Sus scrofa PI15 (Uncharacterized protein)

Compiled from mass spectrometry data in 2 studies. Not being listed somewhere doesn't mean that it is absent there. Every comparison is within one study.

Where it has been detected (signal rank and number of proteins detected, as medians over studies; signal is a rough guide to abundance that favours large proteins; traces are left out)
* artery  no. 600 of 2100 (1 study)
* endometrium  no. 2400 of 5100 (1 study)

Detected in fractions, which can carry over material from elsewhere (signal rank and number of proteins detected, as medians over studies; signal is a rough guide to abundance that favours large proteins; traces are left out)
* artery, decellularized extracellular matrix  no. 140 of 2400 (1 study)